**PLEOSDRAFT_1098832, Putative GMC-oxidase, Pleurotus ostreatus**

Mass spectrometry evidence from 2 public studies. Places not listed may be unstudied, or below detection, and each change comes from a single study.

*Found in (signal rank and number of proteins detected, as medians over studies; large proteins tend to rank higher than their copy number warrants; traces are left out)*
  cultured cells — #1200 of 3500 (2 studies, 1000 to 1300)

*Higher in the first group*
  xylose only vs glucose only as carbon source, in Pleurotus ostreatus mycelium grown in submerged culture: 4x (n=2)
  70% glucose/30% xylose vs glucose only as carbon source, in Pleurotus ostreatus mycelium grown in submerged culture: 4.5x (n=2)
  30% glucose/70% xylose vs glucose only as carbon source, in Pleurotus ostreatus mycelium grown in submerged culture: 3.7x (n=2)